## Pdcd2 (Programmed cell death protein 2), Rattus norvegicus [P47816]

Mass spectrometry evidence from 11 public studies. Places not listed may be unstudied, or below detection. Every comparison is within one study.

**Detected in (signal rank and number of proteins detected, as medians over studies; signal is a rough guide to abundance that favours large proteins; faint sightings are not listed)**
heart primordium — #2500 of 7200 (1 study)
bone marrow mesenchymal stromal cells — #2600 of 7300 (1 study)
spleen — #1700 of 2600 (1 study)
INS-1 832/13 cells — #1900 of 3200 (1 study)
INS-1E cells — #3500 of 10000 (1 study)
primitive heart tube — #3000 of 7100 (1 study)
INS-1 cells — #2800 of 5000 (1 study)
testis — #2700 of 4200 (2 studies, 1900 to 3500)
cultured neuronal cells — #3400 of 6300 (1 study)
PC12 cells — #2700 of 3900 (1 study)
NR8383 cells — #3700 of 6000 (1 study)

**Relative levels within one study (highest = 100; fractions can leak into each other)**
fractions of INS-1E cells: cytoplasm 100, whole 62, nucleus 21, membranes 12

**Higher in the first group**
3 days of differentiation vs undifferentiated myoblasts [membrane-enriched fraction of rat L6 myoblast cell line differentiated into myotubes]: 1.4-fold (n=3)
7-day myotubes vs undifferentiated myoblasts [membrane-enriched fraction of rat L6 myoblast cell line differentiated into myotubes]: 1.5-fold (n=3)

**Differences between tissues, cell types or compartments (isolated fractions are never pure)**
membrane fraction vs total lysate [Rattus norvegicus INS-1E cells]: 6-fold lower (n=3)
nucleus vs total lysate [Rattus norvegicus INS-1E cells]: 3.1-fold lower (n=3)